Title: Proteome of mitochondria isolated from human HAP1 cells [1-274 of 2742]

Mitochondria were purified from wild-type HAP1 cells, a near-haploid human line derived from the chronic myeloid leukaemia line KBM-7, and their proteins were identified and quantified by label-free mass spectrometry. HAP1 cells are widely used for gene knockouts because a single edited allele suffices to remove a gene.

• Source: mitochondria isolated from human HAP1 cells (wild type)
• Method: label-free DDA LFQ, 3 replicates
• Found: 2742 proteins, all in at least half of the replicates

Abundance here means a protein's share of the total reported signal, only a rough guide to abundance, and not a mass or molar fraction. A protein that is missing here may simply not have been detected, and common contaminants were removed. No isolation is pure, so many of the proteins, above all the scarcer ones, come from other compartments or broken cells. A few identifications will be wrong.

gene,protein,abundance (%),annotated_in
HSPD1,"60 kDa heat shock protein, mitochondrial",4.1,mitochondrion
H2BC26/H2BC21/H2BC3/…,Histone H2B type 3-B,3.8,nucleus and chromosome
H4C1,Histone H4,2.6,nucleus and chromosome
ATP5F1B,"ATP synthase F(1) complex subunit beta, mitochondrial",2.1,mitochondrion
ATP5F1A,"ATP synthase F(1) complex subunit alpha, mitochondrial",1.9,mitochondrion and cell membrane
MDH2,"Malate dehydrogenase, mitochondrial",1.8,mitochondrion
H3-3A/H3-4/H3C1,Histone H3.3,1.4,nucleus and chromosome
ACTB,"Actin, cytoplasmic 1",1.4,cytoplasm and cytoskeleton
C1QBP,"Complement component 1 Q subcomponent-binding protein, mitochondrial",1.3,mitochondrion and nucleus
HSPE1,"10 kDa heat shock protein, mitochondrial",1.1,mitochondrion
PHB1,Prohibitin 1,0.92,mitochondrion and nucleus
PHB2,Prohibitin-2,0.86,mitochondrion and cytoplasm
EEF1A1/EEF1A1P5,Elongation factor 1-alpha 1,0.77,cytoplasm and nucleus
CS,"Citrate synthase, mitochondrial",0.76,mitochondrion
HSPA9,"Stress-70 protein, mitochondrial",0.68,mitochondrion and nucleus
SLC25A6,ADP/ATP translocase 3,0.67,mitochondrion and membrane
COX4I1,"Cytochrome c oxidase subunit 4 isoform 1, mitochondrial",0.58,mitochondrion
CYCS,Cytochrome c,0.57,mitochondrion
H2BC13/H2BC14/H2BC15/…,Histone H2B type 1-L,0.55,nucleus and chromosome
SLC25A5,ADP/ATP translocase 2,0.53,mitochondrion and membrane
H1-2,Histone H1.2,0.5,nucleus and chromosome
HSP90B1,Endoplasmin,0.47,endoplasmic reticulum and sarcoplasmic reticulum lumen
ATP5PD,"ATP synthase peripheral stalk subunit d, mitochondrial",0.44,mitochondrion
ATP5ME,"ATP synthase F(0) complex subunit e, mitochondrial",0.44,mitochondrion
PRDX3,"Thioredoxin-dependent peroxide reductase, mitochondrial",0.43,mitochondrion and cytoplasm
LRPPRC,"Leucine-rich PPR motif-containing protein, mitochondrial",0.41,mitochondrion and nucleus
ETFA,"Electron transfer flavoprotein subunit alpha, mitochondrial",0.4,mitochondrion
VDAC1,Non-selective voltage-gated ion channel VDAC1,0.39,mitochondrion and cell membrane
ATP5F1D,"ATP synthase F(1) complex subunit delta, mitochondrial",0.39,mitochondrion
ATP5PF,"ATP synthase peripheral stalk subunit F6, mitochondrial",0.38,mitochondrion
GAPDH,Glyceraldehyde-3-phosphate dehydrogenase,0.37,cytoplasm and cytosol
COX5A,"Cytochrome c oxidase subunit 5A, mitochondrial",0.36,mitochondrion
PGRMC1,Membrane-associated progesterone receptor component 1,0.36,microsome membrane and smooth endoplasmic reticulum membrane
TOMM40,Mitochondrial import receptor subunit TOM40 homolog,0.36,mitochondrion
ATP5MK,"ATP synthase F(0) complex subunit k, mitochondrial",0.35,mitochondrion
FH,"Fumarate hydratase, mitochondrial",0.35,mitochondrion and cytoplasm
PPIB,Peptidyl-prolyl cis-trans isomerase B,0.35,virion and endoplasmic reticulum
IMMT,MICOS complex subunit MIC60,0.35,mitochondrion
ATP5F1C,"ATP synthase F(1) complex subunit gamma, mitochondrial",0.35,mitochondrion
HSPA5,Endoplasmic reticulum chaperone BiP,0.34,endoplasmic reticulum and melanosome
TUFM,"Elongation factor Tu, mitochondrial",0.33,mitochondrion
RPN1,Dolichyl-diphosphooligosaccharide--protein glycosyltransferase subunit 1,0.33,endoplasmic reticulum and melanosome
HSP90AB1,Heat shock protein HSP 90-beta,0.31,cytoplasm and melanosome
HADHA,"Trifunctional enzyme subunit alpha, mitochondrial",0.31,mitochondrion
HSD17B10,3-hydroxyacyl-CoA dehydrogenase type-2,0.31,mitochondrion
ATP5PB,"ATP synthase peripheral stalk subunit b, mitochondrial",0.29,mitochondrion
GOT2,"Aspartate aminotransferase, mitochondrial",0.28,mitochondrion and cell membrane
RPS27A/UBC,Ubiquitin-ribosomal protein eS31 fusion protein,0.27,cytoplasm and nucleus
H3-7,Histone H3-7,0.27,nucleus and chromosome
TUBA1A/TUBA3D/TUBA3C/…,Tubulin alpha-1A chain,0.27,cytoplasm and cytoskeleton
SSBP1,"Single-stranded DNA-binding protein, mitochondrial",0.27,mitochondrion
ALDOA,Fructose-bisphosphate aldolase A,0.27,cytoplasm and myofibril
SLC25A3,Solute carrier family 25 member 3,0.26,mitochondrion
RBM25,RNA-binding protein 25,0.26,nucleus and cytoplasm
TOMM22,Mitochondrial import receptor subunit TOM22 homolog,0.26,mitochondrion
UQCRC1,"Cytochrome b-c1 complex subunit 1, mitochondrial",0.25,mitochondrion
H2AC14/H2AC12/H2AJ/…,Histone H2A type 1-J,0.25,nucleus and chromosome
CALR,Calreticulin,0.25,endoplasmic reticulum and cytoplasm
TRAP1,"Heat shock protein 75 kDa, mitochondrial",0.24,mitochondrion
ATP5MG,"ATP synthase F(0) complex subunit g, mitochondrial",0.24,mitochondrion
PDIA3,Protein disulfide-isomerase A3,0.24,endoplasmic reticulum and melanosome
RPLP2,Large ribosomal subunit protein P2,0.23,
BSG,Basigin,0.23,melanosome and cell membrane
SLIRP,"SRA stem-loop-interacting RNA-binding protein, mitochondrial",0.23,mitochondrion and nucleus
PDHA1,"Pyruvate dehydrogenase E1 component subunit alpha, somatic form, mitochondrial",0.22,mitochondrion
ACO2,"Aconitate hydratase, mitochondrial",0.22,mitochondrion
VDAC2,Non-selective voltage-gated ion channel VDAC2,0.22,mitochondrion and membrane
SLC25A11,Mitochondrial 2-oxoglutarate/malate carrier protein,0.22,mitochondrion
CHCHD3,MICOS complex subunit MIC19,0.21,mitochondrion and cytoplasm
UQCRC2,"Cytochrome b-c1 complex subunit 2, mitochondrial",0.21,mitochondrion
ATAD3B,ATPase family AAA domain-containing protein 3B,0.21,mitochondrion
MTCH2,Mitochondrial carrier homolog 2,0.21,mitochondrion
IDH3A,"Isocitrate dehydrogenase [NAD] subunit alpha, mitochondrial",0.21,mitochondrion
VDAC3,Non-selective voltage-gated ion channel VDAC3,0.21,mitochondrion and membrane
HADHB,"Trifunctional enzyme subunit beta, mitochondrial",0.2,mitochondrion and endoplasmic reticulum
HSPA8,Heat shock cognate 71 kDa protein,0.2,cytoplasm and melanosome
ETFB,Electron transfer flavoprotein subunit beta,0.2,mitochondrion
TUBB4B,Tubulin beta-4B chain,0.2,cytoplasm and cytoskeleton
PDHB,"Pyruvate dehydrogenase E1 component subunit beta, mitochondrial",0.19,mitochondrion
COX7A2,"Cytochrome c oxidase subunit 7A2, mitochondrial",0.19,mitochondrion
CHCHD2/CHCHD2P9,Coiled-coil-helix-coiled-coil-helix domain-containing protein 2,0.19,nucleus and mitochondrion
ME2,"NAD-dependent malic enzyme, mitochondrial",0.19,mitochondrion
CENPF,Centromere protein F,0.19,cytoplasm and perinuclear region
B4DLN1,Mitochondrial dicarboxylate carrier,0.18,
PRDX1,Peroxiredoxin-1,0.18,cytoplasm and melanosome
ATP5PO,"ATP synthase peripheral stalk subunit OSCP, mitochondrial",0.18,mitochondrion
MTHFD2,"Bifunctional methylenetetrahydrofolate dehydrogenase/cyclohydrolase, mitochondrial",0.18,mitochondrion
GLUD1,"Glutamate dehydrogenase 1, mitochondrial",0.17,mitochondrion and endoplasmic reticulum
LRRC59,Leucine-rich repeat-containing protein 59,0.17,microsome membrane and endoplasmic reticulum
TOMM6,Mitochondrial import receptor subunit TOM6 homolog,0.17,mitochondrion
POLDIP2,Polymerase delta-interacting protein 2,0.17,mitochondrion and nucleus
DLAT,"Dihydrolipoyllysine-residue acetyltransferase component of pyruvate dehydrogenase complex, mitochondrial",0.17,mitochondrion
ANXA2/ANXA2P2,Annexin A2,0.17,secreted and extracellular space
CANX,Calnexin,0.17,endoplasmic reticulum and mitochondrion
TUBB,Tubulin beta chain,0.16,cytoplasm and cytoskeleton
ACAT1,"Acetyl-CoA acetyltransferase, mitochondrial",0.16,mitochondrion
TOMM20,Mitochondrial import receptor subunit TOM20 homolog,0.16,mitochondrion
RPL23A,Large ribosomal subunit protein uL23,0.16,cytoplasm and nucleus
ACAA2,"3-ketoacyl-CoA thiolase, mitochondrial",0.16,mitochondrion
GRSF1,G-rich sequence factor 1,0.16,mitochondrion and cytoplasm
PGAM5,"Serine/threonine-protein phosphatase PGAM5, mitochondrial",0.16,mitochondrion
NDUFA8,NADH dehydrogenase [ubiquinone] 1 alpha subcomplex subunit 8,0.16,mitochondrion
AK2,"Adenylate kinase 2, mitochondrial",0.16,mitochondrion
AIFM1,"Apoptosis-inducing factor 1, mitochondrial",0.16,mitochondrion and cytoplasm
RPS3,Small ribosomal subunit protein uS3,0.16,cytoplasm and nucleus
OAT,"Ornithine aminotransferase, mitochondrial",0.16,mitochondrion
ATP1A1,Sodium/potassium-transporting ATPase subunit alpha-1,0.15,cell membrane and basolateral cell membrane
ATAD3A,ATPase family AAA domain-containing protein 3A,0.15,mitochondrion
BANF1,Barrier-to-autointegration factor,0.15,nucleus and chromosome
NDUFB11,"NADH dehydrogenase [ubiquinone] 1 beta subcomplex subunit 11, mitochondrial",0.15,mitochondrion
CASK,Peripheral plasma membrane protein CASK,0.15,nucleus and cytoplasm
SERPINH1,Serpin H1,0.15,endoplasmic reticulum
P4HB,Protein disulfide-isomerase,0.15,endoplasmic reticulum and melanosome
RAB6A,Ras-related protein Rab-6A,0.15,Golgi and cytoplasmic vesicle
GRPEL1,"GrpE protein homolog 1, mitochondrial",0.15,mitochondrion
RPS13,Small ribosomal subunit protein uS15,0.15,cytoplasm and nucleus
DLST,"Dihydrolipoyllysine-residue succinyltransferase component of 2-oxoglutarate dehydrogenase complex, mitochondrial",0.14,mitochondrion and nucleus
TIMM23B/TIMM23,Mitochondrial import inner membrane translocase subunit Tim23B,0.14,mitochondrion
IDH3B,"Isocitrate dehydrogenase [NAD] subunit beta, mitochondrial",0.14,mitochondrion
PPIA,Peptidyl-prolyl cis-trans isomerase A,0.14,cytoplasm and secreted
GNB1,Guanine nucleotide-binding protein G(I)/G(S)/G(T) subunit beta-1,0.14,
SLC3A2,Amino acid transporter heavy chain SLC3A2,0.14,apical cell membrane and cell membrane
ALDH18A1,Delta-1-pyrroline-5-carboxylate synthase,0.14,mitochondrion
ECHS1,"Enoyl-CoA hydratase, mitochondrial",0.14,mitochondrion
RPS8,Small ribosomal subunit protein eS8,0.13,cytoplasm and membrane
RPL18,Large ribosomal subunit protein eL18,0.13,cytoplasm and cytosol
CSE1L,Exportin-2,0.13,cytoplasm and nucleus
RPS14,Small ribosomal subunit protein uS11,0.13,cytoplasm and nucleus
PKM,Pyruvate kinase PKM,0.13,cytoplasm and nucleus
RPL27,Large ribosomal subunit protein eL27,0.13,cytoplasm and cytosol
SLC1A5,Neutral amino acid transporter B(0),0.13,cell membrane and melanosome
UQCRB,Cytochrome b-c1 complex subunit 7,0.13,mitochondrion
HADH,"Hydroxyacyl-coenzyme A dehydrogenase, mitochondrial",0.13,mitochondrion
LONP1,"Lon protease homolog, mitochondrial",0.13,mitochondrion
LDHB,L-lactate dehydrogenase B chain,0.13,cytoplasm and mitochondrion
NDUFAB1,"Acyl carrier protein, mitochondrial",0.13,mitochondrion
HNRNPA1/HNRNPA1L2,Heterogeneous nuclear ribonucleoprotein A1,0.13,nucleus and cytoplasm
SHMT2,"Serine hydroxymethyltransferase, mitochondrial",0.13,mitochondrion and cytoplasm
SFXN1,Sideroflexin-1,0.12,mitochondrion
TIMM50,Mitochondrial import inner membrane translocase subunit TIM50,0.12,mitochondrion and nucleus
SDHA,"Succinate dehydrogenase [ubiquinone] flavoprotein subunit, mitochondrial",0.12,mitochondrion
TUBB4A,Tubulin beta-4A chain,0.12,cytoplasm and cytoskeleton
GFM1,"Elongation factor G, mitochondrial",0.12,mitochondrion
STOML2,"Stomatin-like protein 2, mitochondrial",0.12,cell membrane and mitochondrion
GATD3,"Glutamine amidotransferase-like class 1 domain-containing protein 3, mitochondrial",0.12,mitochondrion
NPM1,Nucleophosmin,0.12,nucleus and nucleolus
RPLP0/RPLP0P6,Large ribosomal subunit protein uL10,0.12,nucleus and cytoplasm
HMGB2,High mobility group protein B2,0.12,nucleus and chromosome
RPS7,Small ribosomal subunit protein eS7,0.12,cytoplasm and cytoskeleton
POLR1A,DNA-directed RNA polymerase I subunit RPA1,0.12,nucleus and nucleolus
RPL17,Large ribosomal subunit protein uL22,0.12,cytoplasm
EEF1D,Elongation factor 1-delta,0.12,nucleus
H2AZ2/H2AZ1,Histone H2A.V,0.12,nucleus and chromosome
PYCR1,"Pyrroline-5-carboxylate reductase 1, mitochondrial",0.12,mitochondrion
COX5B,"Cytochrome c oxidase subunit 5B, mitochondrial",0.11,mitochondrion
GNAI2,Guanine nucleotide-binding protein G(i) subunit alpha-2,0.11,cytoplasm and cytoskeleton
RPS9,Small ribosomal subunit protein uS4,0.11,cytoplasm and nucleus
PDIA4,Protein disulfide-isomerase A4,0.11,endoplasmic reticulum and melanosome
CYB5B,Cytochrome b5 type B,0.11,mitochondrion
RPL4,Large ribosomal subunit protein uL4,0.11,cytoplasm
HMGB1,High mobility group protein B1,0.11,nucleus and chromosome
RPL7A,Large ribosomal subunit protein eL8,0.11,cytoplasm
RPN2,Dolichyl-diphosphooligosaccharide--protein glycosyltransferase subunit 2,0.11,endoplasmic reticulum
ECI1,"Enoyl-CoA delta isomerase 1, mitochondrial",0.11,mitochondrion
NDUFS1,"NADH-ubiquinone oxidoreductase 75 kDa subunit, mitochondrial",0.11,mitochondrion
AGPS,"Alkyldihydroxyacetonephosphate synthase, peroxisomal",0.11,peroxisome
DLD,"Dihydrolipoyl dehydrogenase, mitochondrial",0.11,mitochondrion and nucleus
PDIA6,Protein disulfide-isomerase A6,0.11,endoplasmic reticulum and cell membrane
CKAP4,Cytoskeleton-associated protein 4,0.1,endoplasmic reticulum and cell membrane
NDUFS3,"NADH dehydrogenase [ubiquinone] iron-sulfur protein 3, mitochondrial",0.1,mitochondrion
GANAB,Neutral alpha-glucosidase AB,0.1,endoplasmic reticulum and Golgi
CYC1,"Cytochrome c1, heme protein, mitochondrial",0.1,mitochondrion
PTRH2,"Peptidyl-tRNA hydrolase 2, mitochondrial",0.1,mitochondrion
RPL27A,Large ribosomal subunit protein uL15,0.1,cytoplasm
CALM3/CALM2/CALM1,Calmodulin-3,0.1,cytoplasm and cytoskeleton
NDUFC2/NDUFC2-KCTD14,NADH dehydrogenase [ubiquinone] 1 subunit C2,0.1,mitochondrion
RPL7,Large ribosomal subunit protein uL30,0.1,cytoplasm
LDHA,L-lactate dehydrogenase A chain,0.1,cytoplasm
TUBB2B,Tubulin beta-2B chain,0.099,cytoplasm and cytoskeleton
RAB7A,Ras-related protein Rab-7a,0.098,cytoplasmic vesicle and phagosome membrane
YBX1,Y-box-binding protein 1,0.098,cytoplasm and nucleus
RPL10,Large ribosomal subunit protein uL16,0.098,cytoplasm
DLG1,Disks large homolog 1,0.097,cell membrane and basolateral cell membrane
RPS20,Small ribosomal subunit protein uS10,0.097,cytoplasm
HSP90AA1,Heat shock protein HSP 90-alpha,0.096,nucleus and cytoplasm
GPD2,"Glycerol-3-phosphate dehydrogenase, mitochondrial",0.095,mitochondrion
BASP1,Brain acid soluble protein 1,0.095,cell membrane and cell projection
NME2,Nucleoside diphosphate kinase B,0.094,cytoplasm and cell projection
TIMM44,Mitochondrial import inner membrane translocase subunit TIM44,0.094,mitochondrion
NNT,"NAD(P) transhydrogenase, mitochondrial",0.093,mitochondrion
TFAM,"Transcription factor A, mitochondrial",0.093,mitochondrion
SLC7A5,Large neutral amino acids transporter small subunit 1,0.092,apical cell membrane and cell membrane
RPSA,Small ribosomal subunit protein uS2,0.092,cell membrane and cytoplasm
LETM1,Mitochondrial proton/calcium exchanger protein,0.091,mitochondrion
GLRX5,"Glutaredoxin-related protein 5, mitochondrial",0.091,mitochondrion
ACOX1,Peroxisomal acyl-coenzyme A oxidase 1,0.091,peroxisome
SUCLG1,"Succinate--CoA ligase [ADP/GDP-forming] subunit alpha, mitochondrial",0.09,mitochondrion
RPS26/RPS26P11,Small ribosomal subunit protein eS26,0.09,cytoplasm and cytosol
HNRNPA2B1,Heterogeneous nuclear ribonucleoproteins A2/B1,0.09,nucleus and nucleoplasm
CFL1,Cofilin-1,0.09,nucleus and cytoplasm
EEF2,Elongation factor 2,0.089,cytoplasm and nucleus
RACK1,Small ribosomal subunit protein RACK1,0.089,cell membrane and cytoplasm
EEF1B2,Elongation factor 1-beta,0.088,
AHNAK,Neuroblast differentiation-associated protein AHNAK,0.088,nucleus
RPL11,Large ribosomal subunit protein uL5,0.088,nucleus and nucleolus
RPL3,Large ribosomal subunit protein uL3,0.088,nucleus and nucleolus
RAB1B,Ras-related protein Rab-1B,0.088,cytoplasm and membrane
PRKCSH,Glucosidase 2 subunit beta,0.088,endoplasmic reticulum
HMGA1,High mobility group protein HMG-I/HMG-Y,0.087,nucleus and chromosome
ARL6IP1,ADP-ribosylation factor-like protein 6-interacting protein 1,0.087,endomembrane system and endoplasmic reticulum
MYL6,Myosin light polypeptide 6,0.087,
ENO1,Alpha-enolase,0.086,cytoplasm and cell membrane
RPL6,Large ribosomal subunit protein eL6,0.086,cytoplasm and cytosol
YME1L1,ATP-dependent zinc metalloprotease YME1L1,0.086,mitochondrion
HNRNPD,Heterogeneous nuclear ribonucleoprotein D0,0.085,nucleus and cytoplasm
TOMM70,Mitochondrial import receptor subunit TOM70,0.085,mitochondrion
RPS3A,Small ribosomal subunit protein eS1,0.085,cytoplasm and nucleus
HNRNPU,Heterogeneous nuclear ribonucleoprotein U,0.085,nucleus and chromosome
SLC16A1,Monocarboxylate transporter 1,0.084,cell membrane and basolateral cell membrane
MRPS18B,Small ribosomal subunit protein mS40,0.083,mitochondrion
MGST1,Microsomal glutathione S-transferase 1,0.083,endoplasmic reticulum and mitochondrion
ALDH1B1,"Aldehyde dehydrogenase X, mitochondrial",0.083,mitochondrion
RPL13A,Large ribosomal subunit protein uL13,0.083,cytoplasm
ACADM,"Medium-chain specific acyl-CoA dehydrogenase, mitochondrial",0.083,mitochondrion
RPS2,Small ribosomal subunit protein uS5,0.082,cytoplasm and nucleus
PGK1,Phosphoglycerate kinase 1,0.082,cytoplasm and cytosol
PRDX5,"Peroxiredoxin-5, mitochondrial",0.082,mitochondrion and cytoplasm
RPL15,Large ribosomal subunit protein eL15,0.082,cytoplasm
NDUFA4,Cytochrome c oxidase subunit NDUFA4,0.081,mitochondrion
AGK,"Acylglycerol kinase, mitochondrial",0.081,mitochondrion
MTHFD1L,"Monofunctional C1-tetrahydrofolate synthase, mitochondrial",0.081,mitochondrion
NDUFA13,NADH dehydrogenase [ubiquinone] 1 alpha subcomplex subunit 13,0.081,mitochondrion and nucleus
DDOST,Dolichyl-diphosphooligosaccharide--protein glycosyltransferase 48 kDa subunit,0.081,endoplasmic reticulum
RPL5,Large ribosomal subunit protein uL18,0.081,cytoplasm and nucleus
RPS25,Small ribosomal subunit protein eS25,0.081,cytoplasm
PPIF,"Peptidyl-prolyl cis-trans isomerase F, mitochondrial",0.081,mitochondrion
NDUFA10,"NADH dehydrogenase [ubiquinone] 1 alpha subcomplex subunit 10, mitochondrial",0.081,mitochondrion
YWHAE,14-3-3 protein epsilon,0.08,nucleus and cytoplasm
EIF4A1,Eukaryotic initiation factor 4A-I,0.08,cytoplasm and perinuclear region
ATP2A2,Sarcoplasmic/endoplasmic reticulum calcium ATPase 2,0.079,endoplasmic reticulum and sarcoplasmic reticulum membrane
TIMM8B,Mitochondrial import inner membrane translocase subunit Tim8 B,0.078,mitochondrion
RPL22,Large ribosomal subunit protein eL22,0.078,cytoplasm
RPS28,Small ribosomal subunit protein eS28,0.078,cytoplasm and cytosol
FAM162A,Protein FAM162A,0.078,mitochondrion
HSD17B4,Peroxisomal multifunctional enzyme type 2,0.078,peroxisome
CLPX,"ATP-dependent clpX-like chaperone, mitochondrial",0.077,mitochondrion
SEC61A1/SEC61A2,Protein transport protein Sec61 subunit alpha isoform 1,0.077,endoplasmic reticulum
NDUFA9,"NADH dehydrogenase [ubiquinone] 1 alpha subcomplex subunit 9, mitochondrial",0.077,mitochondrion
SLC25A13,"Electrogenic aspartate/glutamate antiporter SLC25A13, mitochondrial",0.077,mitochondrion
RPS12,Small ribosomal subunit protein eS12,0.077,cytoplasm and nucleus
UQCRFS1/UQCRFS1P1,"Cytochrome b-c1 complex subunit Rieske, mitochondrial",0.076,mitochondrion
NDUFB3,NADH dehydrogenase [ubiquinone] 1 beta subcomplex subunit 3,0.076,mitochondrion
IDH3G,"Isocitrate dehydrogenase [NAD] subunit gamma, mitochondrial",0.076,mitochondrion
NDUFB10,NADH dehydrogenase [ubiquinone] 1 beta subcomplex subunit 10,0.076,mitochondrion
TCERG1,Transcription elongation regulator 1,0.076,nucleus
OCIAD1,OCIA domain-containing protein 1,0.076,endosome
PNPT1,"Polyribonucleotide nucleotidyltransferase 1, mitochondrial",0.076,cytoplasm and mitochondrion
RPS6,Small ribosomal subunit protein eS6,0.076,cytoplasm and nucleus
APOO,MICOS complex subunit MIC26,0.076,mitochondrion and secreted
OXCT1,"Succinyl-CoA:3-ketoacid coenzyme A transferase 1, mitochondrial",0.076,mitochondrion
HCCS,Holocytochrome c-type synthase,0.075,mitochondrion and membrane
S100A10,Protein S100-A10,0.075,
PMPCA,Mitochondrial-processing peptidase subunit alpha,0.074,mitochondrion
YWHAZ,14-3-3 protein zeta/delta,0.074,cytoplasm and melanosome
PTCD1,"Pentatricopeptide repeat-containing protein 1, mitochondrial",0.073,mitochondrion
PARP1,Poly [ADP-ribose] polymerase 1,0.073,chromosome and nucleus
TRMT10C,tRNA methyltransferase 10 homolog C,0.073,mitochondrion
RAB5C,Ras-related protein Rab-5C,0.072,cell membrane and early endosome membrane
NDUFA3,NADH dehydrogenase [ubiquinone] 1 alpha subcomplex subunit 3,0.072,mitochondrion
RAP1B/RAP1BL,Ras-related protein Rap-1b,0.072,cell membrane and cytoplasm
HMGB3,High mobility group protein B3,0.071,nucleus and chromosome
MRPL11,Large ribosomal subunit protein uL11m,0.071,mitochondrion
TSFM,"Elongation factor Ts, mitochondrial",0.071,mitochondrion
RPL8,Large ribosomal subunit protein uL2,0.071,cytoplasm

The most abundant proteins are mitochondrial: the HSPD1–HSPE1 chaperonin, ATP synthase subunits, malate dehydrogenase, citrate synthase, prohibitins, ADP/ATP translocases and cytochrome c oxidase subunits. Core histones, endoplasmic reticulum proteins such as endoplasmin, BiP and ribophorin, and cytosolic actin and GAPDH also rank high. The preparation is therefore an enriched but not pure mitochondrial fraction with nuclear and ER carryover.